Protein content of mouse tibialis anterior muscle electroporated with an empty vector (1 to 206 of 824)

Mouse tibialis anterior is a predominantly fast-twitch hindlimb muscle. This muscle was electroporated with an empty control plasmid and collected fourteen days later. Whole-tissue protein extracts were digested and analysed by label-free shotgun mass spectrometry.

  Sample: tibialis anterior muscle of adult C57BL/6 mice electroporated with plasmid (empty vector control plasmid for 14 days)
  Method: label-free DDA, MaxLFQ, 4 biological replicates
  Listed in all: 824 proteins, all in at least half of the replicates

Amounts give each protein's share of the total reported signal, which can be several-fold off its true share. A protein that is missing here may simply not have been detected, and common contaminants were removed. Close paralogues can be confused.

| symbol | share (ppm) |
| --- | --- |
| Myh4 | 180000 |
| Ttn | 110000 |
| Acta1 | 66000 |
| Ckm | 38000 |
| Myh1 | 33000 |
| Myl1 | 27000 |
| Atp2a1 | 26000 |
| Aldoa | 24000 |
| Tpm1 | 23000 |
| Myl11 | 21000 |
| Gapdh | 20000 |
| Pvalb | 17000 |
| Neb | 16000 |
| Eno3 | 15000 |
| Actn3 | 15000 |
| Pygm | 14000 |
| Hbb-b1 | 12000 |
| Mybpc2 | 11000 |
| Alb | 10000 |
| Myom2 | 9600 |
| Pkm | 9100 |
| Tnnc2 | 8700 |
| Ca3 | 8100 |
| Hba | 7500 |
| Myh2 | 7500 |
| Actn2 | 7300 |
| Atp5f1b | 7200 |
| Mb | 7200 |
| Tpm2 | 7100 |
| Myom1 | 6900 |
| Tpi1 | 6500 |
| Tnnt3 | 6400 |
| Mybpc1 | 6200 |
| Pgam2 | 5900 |
| Atp5f1a | 5800 |
| Aco2 | 5300 |
| Casq1 | 5200 |
| Ldha | 5000 |
| Mdh2 | 4900 |
| Slc25a4 | 4600 |
| Eno1 | 4300 |
| Flnc | 4300 |
| Pgk1 | 3900 |
| Ckmt2 | 3700 |
| Des | 3500 |
| Ak1 | 3400 |
| Myh8 | 3400 |
| Vdac1 | 3300 |
| Plec | 2800 |
| Tnni2 | 2700 |
| Srl | 2600 |
| Ldb3 | 2400 |
| Got2 | 2400 |
| Got1 | 2400 |
| Pgm1 | 2400 |
| Hspa8 | 2200 |
| Gpi | 2100 |
| Pfkm | 2000 |
| Myoz1 | 1900 |
| Fhl1 | 1800 |
| Myh7 | 1700 |
| Mdh1 | 1700 |
| Uqcrc1 | 1500 |
| Uqcrc2 | 1400 |
| Ryr1 | 1400 |
| Ogdh | 1300 |
| Cryab | 1200 |
| Obscn | 1200 |
| Cs | 1200 |
| Agl | 1200 |
| Sdha | 1200 |
| Gpd1 | 1200 |
| Myot | 1200 |
| Tubb4b/Tubb4a | 1100 |
| Actb | 1100 |
| Myl3 | 1100 |
| Cox5a | 1000 |
| Ugp2 | 990 |
| Anxa6 | 990 |
| Eef1a2 | 970 |
| Hist1h2ap/Hist1h2ao/Hist1h2an/… | 940 |
| Tf | 930 |
| Idh3a | 920 |
| Slc25a12 | 900 |
| Fh | 890 |
| Nme2 | 870 |
| Cycs | 870 |
| Hadha | 850 |
| Atp5pd | 840 |
| Ampd1 | 840 |
| Vim | 840 |
| Hsp90ab1 | 810 |
| Eef1a1 | 810 |
| Acadvl | 810 |
| Dlat | 800 |
| Akr1b1 | 780 |
| Pdha1 | 770 |
| Etfa | 770 |
| Lgals1 | 760 |
| Sucla2 | 750 |
| Adss1 | 750 |
| Eef2 | 740 |
| Uba52/Rps27a/Ubb/… | 730 |
| Pdhb | 730 |
| Ndufs1 | 720 |
| Klhl41 | 710 |
| Cox4i1 | 700 |
| Park7 | 690 |
| Tuba4a | 670 |
| Cox6b1 | 660 |
| Acadl | 620 |
| Pdlim5 | 620 |
| Ywhae | 620 |
| Vcp | 610 |
| Dld | 610 |
| Atp5f1c | 610 |
| Fabp3 | 600 |
| Hspb6 | 600 |
| Capza2 | 600 |
| Ywhag | 580 |
| Ndrg2 | 580 |
| Hspd1 | 560 |
| Atp5po | 550 |
| Serpina1d | 540 |
| Hist1h2bp/H2bc12/H2bc4/… | 540 |
| Atp5pb | 530 |
| Col6a3 | 530 |
| Idh3b | 530 |
| Smyd1 | 520 |
| Acaa2 | 510 |
| Myh3 | 510 |
| Ndufa10 | 500 |
| Etfb | 490 |
| Uqcrfs1 | 490 |
| Idh3g | 480 |
| Pebp1 | 480 |
| Bin1 | 470 |
| Synpo2 | 470 |
| Sod2 | 470 |
| Calm3/Calm2/Calm1 | 450 |
| Naca | 450 |
| Dlst | 450 |
| Idh2 | 430 |
| Immt | 420 |
| Cyc1 | 420 |
| Atp1a2 | 420 |
| Vdac2 | 420 |
| Fabp4 | 420 |
| Acsl1 | 420 |
| Col1a1 | 410 |
| Acat1 | 410 |
| Hspb1 | 400 |
| H3-3a/H3-5 | 400 |
| H4c1 | 400 |
| Hadhb | 400 |
| Slc25a3 | 390 |
| Trim72 | 380 |
| Ndufv1 | 380 |
| Prdx2 | 370 |
| Hspa9 | 370 |
| Pdlim3 | 370 |
| Apobec2 | 360 |
| Mtco2 | 360 |
| Tmod4 | 360 |
| Lmna | 360 |
| Prdx1 | 360 |
| Serpina1a | 350 |
| Gys1 | 350 |
| Tufm | 340 |
| Rtn2 | 340 |
| Gstp1/Gstp2 | 340 |
| Serpina3k | 340 |
| Acadm | 340 |
| Atp5pf | 330 |
| Actc1 | 330 |
| Sod1 | 330 |
| Nipsnap2 | 320 |
| Ahnak | 320 |
| Cfl2 | 320 |
| Gatd3 | 320 |
| Pdlim7 | 320 |
| Vdac3 | 310 |
| Ndufa4 | 310 |
| Pzp | 300 |
| Hadh | 290 |
| Suclg1 | 290 |
| Uqcrb | 290 |
| Cox6c | 290 |
| Capzb | 290 |
| Hspa5 | 280 |
| Ppia | 280 |
| Mybph | 280 |
| Mif | 270 |
| Ndufs6 | 270 |
| Ndufs2 | 270 |
| Ndufa9 | 270 |
| Sh3bgr | 270 |
| Dcn | 260 |
| Ldhb | 260 |
| Ndufs3 | 260 |
| Serpinb6 | 250 |
| Anxa2 | 250 |
| Cox5b | 250 |
| Hk2 | 240 |
| Gyg1 | 240 |
| Sdhb | 240 |

Fast-muscle proteins lead the list: myosin-4 (the type IIb heavy chain), titin, skeletal actin, creatine kinase M, parvalbumin and glycolytic enzymes such as aldolase A, GAPDH and beta-enolase. Hemoglobin and albumin come from blood held in the tissue. Electroporation can cause some local injury, which may add small amounts of inflammatory or regenerating-cell proteins.